## XP_046797578.1, S-formylglutathione hydrolase isoform X1 in Gallus gallus

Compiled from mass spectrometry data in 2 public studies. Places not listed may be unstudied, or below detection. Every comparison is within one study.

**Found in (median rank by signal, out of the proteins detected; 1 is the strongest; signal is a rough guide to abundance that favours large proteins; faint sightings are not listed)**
- DF-1 cells  #460 of 2800 (1 study)
- DF-1 cells (Gallus gallus with Infectious bursal disease virus)  #500 of 2900 (1 study)
- upper beak epithelium  #500 of 1500 (1 study)
- egg tooth  #530 of 1400 (1 study)